40S ribosomal protein S9 (5572284), Aedes aegypti

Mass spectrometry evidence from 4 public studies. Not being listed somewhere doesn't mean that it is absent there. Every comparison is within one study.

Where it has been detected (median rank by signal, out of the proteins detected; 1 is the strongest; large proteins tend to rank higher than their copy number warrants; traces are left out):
  midgut	rank 40 of 2900 (1 study)
  Aag-2 cells (Aedes aegypti with Chikungunya virus)	rank 33 of 1300 (1 study)
  Aag-2 cells	rank 38 of 1400 (1 study)
  embryo (Aedes aegypti with Wolbachia pipientis)	rank 110 of 1000 (1 study)
  larva	rank 120 of 860 (1 study)
  testis (Aedes aegypti with Wolbachia pipientis)	rank 330 of 2400 (1 study)
  adult female	rank 190 of 450 (1 study)